**Rattus norvegicus Esrra (Steroid hormone receptor ERR1)**

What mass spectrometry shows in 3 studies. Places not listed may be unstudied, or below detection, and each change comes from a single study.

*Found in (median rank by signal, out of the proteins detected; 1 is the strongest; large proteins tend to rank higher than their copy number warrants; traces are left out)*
• submandibular gland — #3000 of 4700 (1 study)
• right atrium — #3800 of 5700 (1 study)

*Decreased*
• neonatal rat ventricular myocytes in culture | Tbx18 transduction vs GFP transduction | 1.3-fold (n=5)